## Mitogen activated protein kinase (TCDM_06097) in Trypanosoma cruzi

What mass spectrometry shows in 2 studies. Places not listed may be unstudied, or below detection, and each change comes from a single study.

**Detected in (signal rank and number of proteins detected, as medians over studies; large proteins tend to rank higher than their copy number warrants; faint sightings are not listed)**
* cultured cells; rank 550 of 3400 (2 studies, 440 to 660)
* cultured cells (Trypanosoma cruzi with Rattus norvegicus); rank 670 of 3100 (1 study)

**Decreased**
* metacyclic trypomastigotes vs epimastigotes — Trypanosoma cruzi Sylvio X10 metacyclic trypomastigotes purified from culture vs Trypanosoma cruzi Sylvio X10 epimastigotes from axenic culture — 1.4x (n=4)
* amastigotes vs epimastigotes — Trypanosoma cruzi Sylvio X10 amastigotes purified from infected H9-C2 cardiomyocyte cultures vs Trypanosoma cruzi Sylvio X10 epimastigotes from axenic culture — 1.4x (n=4)